# Rattus norvegicus Bcl2 – Apoptosis regulator Bcl-2 [P49950]

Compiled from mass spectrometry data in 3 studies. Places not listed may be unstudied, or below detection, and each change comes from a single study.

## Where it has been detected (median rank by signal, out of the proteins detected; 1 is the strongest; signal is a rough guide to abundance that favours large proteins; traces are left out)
- INS-1E cells; rank 4300 of 10000 (1 study)
- kidney tubules; rank 3600 of 5900 (1 study)
- glomerulus; rank 4300 of 6200 (1 study)

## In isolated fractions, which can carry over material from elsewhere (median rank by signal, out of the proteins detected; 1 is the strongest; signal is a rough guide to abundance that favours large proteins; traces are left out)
- INS-1E cells, membranes; rank 2500 of 9300 (1 study)

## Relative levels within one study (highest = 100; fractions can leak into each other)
- fractions of INS-1E cells: membranes 100, whole 45, nucleus 38, cytoplasm 9

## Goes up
- hippocampus of 8.5-month-old male rats | NHE6 knockout vs wild type | 1.3-fold (n=7)

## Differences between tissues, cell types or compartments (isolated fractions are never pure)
- Rattus norvegicus INS-1E cells | cytoplasm vs total lysate | 8.4-fold lower (n=3)
- Rattus norvegicus INS-1E cells | membrane fraction vs total lysate | 1.8-fold higher (n=3)